**CNAG_01558 – Chlorophyll synthesis pathway protein BchC, Cryptococcus neoformans [J9VU15]**

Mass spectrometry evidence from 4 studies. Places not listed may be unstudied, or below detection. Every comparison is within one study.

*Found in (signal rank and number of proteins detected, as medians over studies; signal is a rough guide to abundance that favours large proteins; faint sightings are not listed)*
- cultured cells: no. 90 of 2700 (3 studies, 38 to 180)

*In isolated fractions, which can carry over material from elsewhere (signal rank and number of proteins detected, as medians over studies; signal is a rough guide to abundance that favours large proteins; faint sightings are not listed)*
- cultured cells, cytoplasm: no. 25 of 820 (1 study)

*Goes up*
- DMEM at 37°C and 5% CO2 vs YPD at 30°C, wild type, in Cryptococcus neoformans KN99 cells: 2.4× (n=4)
- hypervirulent isolate UgCl422 vs reference strain KN99α, in Cryptococcus neoformans serotype A strains cultured in YPD broth: 3.2× (n=4)